Human ReNcell neural progenitors in 2D culture: day 3 versus day 0 of neuronal induction (rows 1–282 of 2538)

ReNcell VM is an immortalised human neural progenitor line derived from fetal ventral midbrain. It proliferates in EGF and FGF2 and can be induced to differentiate into neurons and glia. Here, cells in conventional 2D culture three days into neuronal induction are compared with the same cultures at the start of induction. The study used this time course to screen for proteins linked to neuronal maturation.

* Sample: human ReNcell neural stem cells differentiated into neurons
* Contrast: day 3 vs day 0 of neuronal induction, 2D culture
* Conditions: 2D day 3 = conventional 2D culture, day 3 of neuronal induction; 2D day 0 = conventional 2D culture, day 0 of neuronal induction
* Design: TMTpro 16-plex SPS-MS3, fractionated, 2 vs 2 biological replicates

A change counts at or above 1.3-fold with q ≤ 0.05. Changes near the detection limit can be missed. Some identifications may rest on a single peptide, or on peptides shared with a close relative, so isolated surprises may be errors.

Of 7274 proteins compared, 1239 were higher and 1299 lower in “2D day 3” than in “2D day 0”.

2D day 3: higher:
gene_name,protein,fold_change,replicates_agreeing
CRABP1,Cellular retinoic acid-binding protein 1,15x,2/2
ELAVL3,ELAV-like protein 3,11x,2/2
LEFTY2,Left-right determination factor 2,9.7x,2/2
PPP1R1B,Protein phosphatase 1 regulatory subunit 1B,8.9x,2/2
BBOX1,Gamma-butyrobetaine dioxygenase,8.7x,2/2
KCNN3,Small conductance calcium-activated potassium channel protein 3,8.5x,2/2
DCX,Neuronal migration protein doublecortin,8.4x,2/2
ELAVL4,ELAV-like protein 4,8.2x,2/2
EFNB3,Ephrin-B3,8.1x,2/2
CNTN2,Contactin-2,7.8x,2/2
BASP1,Brain acid soluble protein 1,7.7x,2/2
NCAN,Neurocan core protein,7.6x,2/2
CRYAB,Alpha-crystallin B chain,7.5x,2/2
PRODH,"Proline dehydrogenase 1, mitochondrial",7.4x,2/2
EPHB1,Ephrin type-B receptor 1,7x,2/2
ATP1A3,Sodium/potassium-transporting ATPase subunit alpha-3,6.8x,2/2
S1PR1,Sphingosine 1-phosphate receptor 1,6.5x,2/2
CALB2,Calretinin,6.4x,2/2
TCP11L2,T-complex protein 11-like protein 2,6.4x,2/2
HSD11B2,11-beta-hydroxysteroid dehydrogenase type 2,6.2x,2/2
MAP6,Microtubule-associated protein 6,6.2x,2/2
SNCAIP,Synphilin-1,6.1x,2/2
MAPK8IP3,C-Jun-amino-terminal kinase-interacting protein 3,6x,2/2
EBF3,Transcription factor COE3,6x,2/2
TPPP3,Tubulin polymerization-promoting protein family member 3,5.8x,2/2
RFTN2,Raftlin-2,5.7x,2/2
TMEM132E,Transmembrane protein 132E,5.7x,2/2
PCDH8,Protocadherin-8,5.6x,2/2
PLSCR4,Phospholipid scramblase 4,5.6x,2/2
RENBP,N-acylglucosamine 2-epimerase,5.4x,2/2
NDRG2,Protein NDRG2,5.3x,2/2
SPARCL1,SPARC-like protein 1,5.2x,2/2
ADCY2,Adenylate cyclase type 2,5.2x,2/2
PGAM2,Phosphoglycerate mutase 2,5.1x,2/2
ACSL6,Long-chain-fatty-acid--CoA ligase 6,5.1x,2/2
C4B,Complement C4-B,5x,2/2
CDKN1B,Cyclin-dependent kinase inhibitor 1B,5x,2/2
APOE,Apolipoprotein E,5x,2/2
RPE65,Retinoid isomerohydrolase,4.9x,2/2
ADCYAP1R1,Pituitary adenylate cyclase-activating polypeptide type I receptor,4.9x,2/2
TAGLN,Transgelin,4.9x,2/2
ARMC3,Armadillo repeat-containing protein 3,4.8x,2/2
CPLX1,Complexin-1,4.8x,2/2
TGFB2,Transforming growth factor beta-2 proprotein,4.7x,2/2
FBXO2,F-box only protein 2,4.7x,2/2
FMN2,Formin-2,4.6x,2/2
GDPD2,Glycerophosphoinositol inositolphosphodiesterase GDPD2,4.6x,2/2
NTRK2,BDNF/NT-3 growth factors receptor,4.6x,2/2
TANGO2,Transport and Golgi organization protein 2 homolog,4.6x,2/2
SEPTIN3,Neuronal-specific septin-3,4.6x,2/2
ABAT,"4-aminobutyrate aminotransferase, mitochondrial",4.5x,2/2
VEPH1,Ventricular zone-expressed PH domain-containing protein homolog 1,4.5x,2/2
ABCA5,Cholesterol transporter ABCA5,4.4x,2/2
NEK11,Serine/threonine-protein kinase Nek11,4.4x,2/2
BCAN,Brevican core protein,4.3x,2/2
IRAG1,"Inositol 1,4,5-triphosphate receptor associated 1",4.3x,2/2
CERS4,Ceramide synthase 4,4.3x,2/2
MAGED4,Melanoma-associated antigen D4,4.2x,2/2
EEPD1,Endonuclease/exonuclease/phosphatase family domain-containing protein 1,4.2x,2/2
ADCY8,Adenylate cyclase type 8,4.2x,2/2
FAM117A,Protein FAM117A,4.2x,2/2
CACFD1,Calcium channel flower homolog,4.1x,2/2
SLC15A2,Solute carrier family 15 member 2,4.1x,2/2
PAQR6,Membrane progestin receptor delta,4.1x,2/2
GABBR2,Gamma-aminobutyric acid type B receptor subunit 2,4x,2/2
FGD3,"FYVE, RhoGEF and PH domain-containing protein 3",4x,2/2
PJA1,E3 ubiquitin-protein ligase Praja-1,4x,2/2
VCAM1,Vascular cell adhesion protein 1,4x,2/2
CRYM,Ketimine reductase mu-crystallin,4x,2/2
MAP7,Ensconsin,3.9x,2/2
MX1,Interferon-induced GTP-binding protein Mx1,3.9x,2/2
ARHGEF37,Rho guanine nucleotide exchange factor 37,3.9x,2/2
HECA,Headcase protein homolog,3.9x,2/2
PALM,Paralemmin-1,3.8x,2/2
TTYH1,Protein tweety homolog 1,3.8x,2/2
HS6ST1,Heparan-sulfate 6-O-sulfotransferase 1,3.8x,2/2
PHYHIPL,Phytanoyl-CoA hydroxylase-interacting protein-like,3.8x,2/2
PLXNA3,Plexin-A3,3.7x,2/2
CLIP3,CAP-Gly domain-containing linker protein 3,3.7x,2/2
RGMA,Repulsive guidance molecule A,3.7x,2/2
AKR1D1,Aldo-keto reductase family 1 member D1,3.7x,2/2
C2orf72,Uncharacterized protein C2orf72,3.7x,2/2
MAPT,Microtubule-associated protein tau,3.7x,2/2
CHL1,Neural cell adhesion molecule L1-like protein,3.7x,2/2
SYTL2,Synaptotagmin-like protein 2,3.6x,2/2
PYROXD2,Pyridine nucleotide-disulfide oxidoreductase domain-containing protein 2,3.6x,2/2
TPPP,Tubulin polymerization-promoting protein,3.6x,2/2
PLA2G6,85/88 kDa calcium-independent phospholipase A2,3.6x,2/2
PRR36,Proline-rich protein 36,3.6x,2/2
CDO1,Cysteine dioxygenase type 1,3.6x,2/2
SLC1A4,Neutral amino acid transporter A,3.6x,2/2
FZD2,Frizzled-2,3.6x,2/2
EFHD1,EF-hand domain-containing protein D1,3.6x,2/2
SYBU,Syntabulin,3.6x,2/2
ARMH4,Armadillo-like helical domain-containing protein 4,3.6x,2/2
OPHN1,Oligophrenin-1,3.5x,2/2
PLCD1,"1-phosphatidylinositol 4,5-bisphosphate phosphodiesterase delta-1",3.5x,2/2
ATP2B2,Plasma membrane calcium-transporting ATPase 2,3.5x,2/2
RND2,Rho-related GTP-binding protein RhoN,3.5x,2/2
ALDH6A1,"Methylmalonate-semialdehyde/malonate-semialdehyde dehydrogenase [acylating], mitochondrial",3.5x,2/2
ATP2B4,Plasma membrane calcium-transporting ATPase 4,3.5x,2/2
S100A1,Protein S100-A1,3.5x,2/2
CA14,Carbonic anhydrase 14,3.5x,2/2
WWC1,Protein KIBRA,3.5x,2/2
HKDC1,Hexokinase HKDC1,3.4x,2/2
BMPR1B,Bone morphogenetic protein receptor type-1B,3.4x,2/2
TTYH2,Protein tweety homolog 2,3.4x,2/2
GATM,"Glycine amidinotransferase, mitochondrial",3.4x,2/2
CSPG5,Chondroitin sulfate proteoglycan 5,3.4x,2/2
CDC42EP4,Cdc42 effector protein 4,3.4x,2/2
AKAP6,A-kinase anchor protein 6,3.4x,2/2
NLGN3,Neuroligin-3,3.4x,2/2
AGT,Angiotensinogen,3.4x,2/2
PBLD,Phenazine biosynthesis-like domain-containing protein,3.4x,2/2
MAOB,Amine oxidase [flavin-containing] B,3.4x,2/2
ADD3,Gamma-adducin,3.4x,2/2
FGFR2,Fibroblast growth factor receptor 2,3.3x,2/2
DPYSL4,Dihydropyrimidinase-related protein 4,3.3x,2/2
BMERB1,bMERB domain-containing protein 1,3.3x,2/2
HEPACAM,Hepatic and glial cell adhesion molecule,3.3x,2/2
SLC6A9,Sodium- and chloride-dependent glycine transporter 1,3.2x,2/2
RND3,Rho-related GTP-binding protein RhoE,3.2x,2/2
MAP2,Microtubule-associated protein 2,3.2x,2/2
ZSCAN18,Zinc finger and SCAN domain-containing protein 18,3.2x,2/2
CNTFR,Ciliary neurotrophic factor receptor subunit alpha,3.2x,2/2
ANOS1,Anosmin-1,3.2x,2/2
WNT5A,Protein Wnt-5a,3.2x,2/2
SPAG1,Sperm-associated antigen 1,3.2x,2/2
MEGF10,Multiple epidermal growth factor-like domains protein 10,3.1x,2/2
DLL3,Delta-like protein 3,3.1x,2/2
GNAO1,Guanine nucleotide-binding protein G(o) subunit alpha,3.1x,2/2
PCDH7,Protocadherin-7,3.1x,2/2
CA8,Carbonic anhydrase-related protein,3.1x,2/2
ADGRV1,Adhesion G-protein coupled receptor V1,3.1x,2/2
ACSBG1,Long-chain-fatty-acid--CoA ligase ACSBG1,3.1x,2/2
NRBP2,Nuclear receptor-binding protein 2,3.1x,2/2
C4A,Complement C4-A,3.1x,2/2
FSTL1,Follistatin-related protein 1,3.1x,2/2
RASA4,Ras GTPase-activating protein 4,3.1x,2/2
MOB3B,MOB kinase activator 3B,3x,2/2
PLXNA4,Plexin-A4,3x,2/2

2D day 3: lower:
gene_name,name,fold_change,replicates_agreeing
CCNB1,G2/mitotic-specific cyclin-B1,120x,2/2
TPX2,Targeting protein for Xklp2,39x,2/2
RRM2,Ribonucleoside-diphosphate reductase subunit M2,36x,2/2
BIRC5,Baculoviral IAP repeat-containing protein 5,22x,2/2
CDCA8,Borealin,21x,2/2
PRC1,Protein regulator of cytokinesis 1,17x,2/2
GMNN,Geminin,15x,2/2
AURKB,Aurora kinase B,15x,2/2
DLGAP5,Disks large-associated protein 5,14x,2/2
MKI67,Proliferation marker protein Ki-67,12x,2/2
INCENP,Inner centromere protein,12x,2/2
SPAG5,Sperm-associated antigen 5,11x,2/2
KIF2C,Kinesin-like protein KIF2C,11x,2/2
HELLS,Lymphoid-specific helicase,11x,2/2
RACGAP1,Rac GTPase-activating protein 1,11x,2/2
DUSP6,Dual specificity protein phosphatase 6,10x,2/2
CKAP2,Cytoskeleton-associated protein 2,10x,2/2
SHCBP1,SHC SH2 domain-binding protein 1,10x,2/2
UBE2T,Ubiquitin-conjugating enzyme E2 T,10x,2/2
TFAP4,Transcription factor AP-4,9.8x,2/2
FAM83D,Protein FAM83D,9.7x,2/2
CFH,Complement factor H,9.6x,2/2
CHEK1,Serine/threonine-protein kinase Chk1,9.4x,2/2
ASF1B,Histone chaperone ASF1B,9.2x,2/2
KIFC1,Kinesin-like protein KIFC1,9x,2/2
KIF23,Kinesin-like protein KIF23,8.9x,2/2
PLK1,Serine/threonine-protein kinase PLK1,8.9x,2/2
KIF11,Kinesin-like protein KIF11,8.8x,2/2
TOP2A,DNA topoisomerase 2-alpha,8.7x,2/2
UBE2S,Ubiquitin-conjugating enzyme E2 S,8.5x,2/2
PBK,Lymphokine-activated killer T-cell-originated protein kinase,8.3x,2/2
TNFRSF12A,Tumor necrosis factor receptor superfamily member 12A,8x,2/2
AMD1,S-adenosylmethionine decarboxylase proenzyme,8x,2/2
CDC20,Cell division cycle protein 20 homolog,7.5x,2/2
MTHFD2,"Bifunctional methylenetetrahydrofolate dehydrogenase/cyclohydrolase, mitochondrial",7.4x,2/2
ANLN,Anillin,7.3x,2/2
CKS1B,Cyclin-dependent kinases regulatory subunit 1,7.3x,2/2
TACC3,Transforming acidic coiled-coil-containing protein 3,7.3x,2/2
HMMR,Hyaluronan mediated motility receptor,7.1x,2/2
FANCI,Fanconi anemia group I protein,6.7x,2/2
ATAD2,ATPase family AAA domain-containing protein 2,6.3x,2/2
MND1,Meiotic nuclear division protein 1 homolog,6.2x,2/2
KNSTRN,Small kinetochore-associated protein,6.2x,2/2
ECT2,Protein ECT2,6.2x,2/2
CEP55,Centrosomal protein of 55 kDa,6.1x,2/2
CIT,Citron Rho-interacting kinase,5.9x,2/2
KPNA2,Importin subunit alpha-1,5.6x,2/2
TIMELESS,Protein timeless homolog,5.6x,2/2
MYL2,"Myosin regulatory light chain 2, ventricular/cardiac muscle isoform",5.6x,2/2
NUF2,Kinetochore protein Nuf2,5.5x,2/2
KIF20A,Kinesin-like protein KIF20A,5.4x,2/2
UHRF1,E3 ubiquitin-protein ligase UHRF1,5.2x,2/2
GADD45A,Growth arrest and DNA damage-inducible protein GADD45 alpha,5x,2/2
SDC1,Syndecan-1,4.9x,2/2
CHAF1A,Chromatin assembly factor 1 subunit A,4.9x,2/2
ALAS1,"5-aminolevulinate synthase, non-specific, mitochondrial",4.8x,2/2
PPARD,Peroxisome proliferator-activated receptor delta,4.8x,2/2
GFPT2,Glutamine--fructose-6-phosphate aminotransferase [isomerizing] 2,4.7x,2/2
POLR3G,DNA-directed RNA polymerase III subunit RPC7,4.7x,2/2
PSMC3IP,Homologous-pairing protein 2 homolog,4.7x,2/2
WDHD1,WD repeat and HMG-box DNA-binding protein 1,4.6x,2/2
GLS,"Glutaminase kidney isoform, mitochondrial",4.6x,2/2
CDC42EP3,Cdc42 effector protein 3,4.5x,2/2
NDC80,Kinetochore protein NDC80 homolog,4.5x,2/2
CENPU,Centromere protein U,4.5x,2/2
FANCD2,Fanconi anemia group D2 protein,4.5x,2/2
SEMA7A,Semaphorin-7A,4.5x,2/2
LIG1,DNA ligase 1,4.4x,2/2
GPATCH4,G patch domain-containing protein 4,4.4x,2/2
GDF15,Growth/differentiation factor 15,4.3x,2/2
PINX1,PIN2/TERF1-interacting telomerase inhibitor 1,4.3x,2/2
KIF4A,Chromosome-associated kinesin KIF4A,4.2x,2/2
LZTS1,Leucine zipper putative tumor suppressor 1,4.2x,2/2
KIF15,Kinesin-like protein KIF15,4.2x,2/2
UCK2,Uridine-cytidine kinase 2,4.1x,2/2
RBIS,Ribosomal biogenesis factor,4.1x,2/2
MAD2L1,Mitotic spindle assembly checkpoint protein MAD2A,4.1x,2/2
KLF16,Krueppel-like factor 16,4.1x,2/2
CDCA7L,Cell division cycle-associated 7-like protein,4x,2/2
STK17A,Serine/threonine-protein kinase 17A,4x,2/2
CENPH,Centromere protein H,4x,2/2
CENPF,Centromere protein F,3.9x,2/2
CHAF1B,Chromatin assembly factor 1 subunit B,3.9x,2/2
AKIRIN2,Akirin-2,3.9x,2/2
MMP2,72 kDa type IV collagenase,3.8x,2/2
NCR3LG1,Natural cytotoxicity triggering receptor 3 ligand 1,3.8x,2/2
PRIM1,DNA primase small subunit,3.7x,2/2
PPP2R1B,Serine/threonine-protein phosphatase 2A 65 kDa regulatory subunit A beta isoform,3.7x,2/2
DUT,"Deoxyuridine 5'-triphosphate nucleotidohydrolase, mitochondrial",3.7x,2/2
ZWILCH,Protein zwilch homolog,3.6x,2/2
PRIM2,DNA primase large subunit,3.6x,2/2
SKA2,Spindle and kinetochore-associated protein 2,3.6x,2/2
BCL2L12,Bcl-2-like protein 12,3.6x,2/2
OBI1,ORC ubiquitin ligase 1,3.6x,2/2
POLA2,DNA polymerase alpha subunit B,3.6x,2/2
SLC38A2,Sodium-coupled neutral amino acid symporter 2,3.6x,2/2
DHFR,Dihydrofolate reductase,3.5x,2/2
NCAPG2,Condensin-2 complex subunit G2,3.5x,2/2
IGFBP5,Insulin-like growth factor-binding protein 5,3.5x,2/2
SLX9,Ribosome biogenesis protein SLX9 homolog,3.4x,2/2
CMTM7,CKLF-like MARVEL transmembrane domain-containing protein 7,3.4x,2/2
KIF14,Kinesin-like protein KIF14,3.4x,2/2
NUFIP1,FMR1-interacting protein NUFIP1,3.4x,2/2
NOPCHAP1,NOP protein chaperone 1,3.4x,2/2
RRP36,Ribosomal RNA processing protein 36 homolog,3.4x,2/2
EEF2KMT,Protein-lysine N-methyltransferase EEF2KMT,3.4x,2/2
PCNA,Proliferating cell nuclear antigen,3.4x,2/2
MCM2,DNA replication licensing factor MCM2,3.3x,2/2
BUD23,18S rRNA (guanine-N(7))-methyltransferase,3.3x,2/2
POLE,DNA polymerase epsilon catalytic subunit A,3.3x,2/2
POLA1,DNA polymerase alpha catalytic subunit,3.3x,2/2
RIF1,Telomere-associated protein RIF1,3.2x,2/2
SLC19A1,Reduced folate transporter,3.2x,2/2
IQGAP3,Ras GTPase-activating-like protein IQGAP3,3.2x,2/2
GINS1,DNA replication complex GINS protein PSF1,3.2x,2/2
WDR62,WD repeat-containing protein 62,3.2x,2/2
MCM4,DNA replication licensing factor MCM4,3.2x,2/2
CDK1,Cyclin-dependent kinase 1,3.2x,2/2
POLE4,DNA polymerase epsilon subunit 4,3.2x,2/2
IFITM2,Interferon-induced transmembrane protein 2,3.2x,2/2
TONSL,Tonsoku-like protein,3.2x,2/2
IMPA2,Inositol monophosphatase 2,3.2x,2/2
ECE1,Endothelin-converting enzyme 1,3.2x,2/2
PRKAR1B,cAMP-dependent protein kinase type I-beta regulatory subunit,3.1x,2/2
NOCT,Nocturnin,3.1x,2/2
KNTC1,Kinetochore-associated protein 1,3.1x,2/2
ESF1,ESF1 homolog,3.1x,2/2
RRN3,RNA polymerase I-specific transcription initiation factor RRN3,3.1x,2/2
PNMA2,Paraneoplastic antigen Ma2,3x,2/2
BAZ1A,Bromodomain adjacent to zinc finger domain protein 1A,3x,2/2
COA4,"Cytochrome c oxidase assembly factor 4 homolog, mitochondrial",3x,2/2
NCAPH,Condensin complex subunit 2,3x,2/2
PARP2,Poly [ADP-ribose] polymerase 2,3x,2/2
CCDC85B,Coiled-coil domain-containing protein 85B,3x,2/2
ID1,DNA-binding protein inhibitor ID-1,3x,2/2
RGS14,Regulator of G-protein signaling 14,3x,2/2
SPDL1,Protein Spindly,3x,2/2
TYMS,Thymidylate synthase,3x,2/2
FASTKD2,"FAST kinase domain-containing protein 2, mitochondrial",3x,2/2
APEX2,DNA-(apurinic or apyrimidinic site) endonuclease 2,3x,2/2
POLE3,DNA polymerase epsilon subunit 3,2.9x,2/2

Mitotic and DNA-replication proteins such as CCNB1, TPX2, AURKB, PLK1, MKI67 and TOP2A fall steeply as the cells stop dividing. Early neuronal proteins, including DCX, ELAVL3, ELAVL4, CNTN2 and BASP1, rise.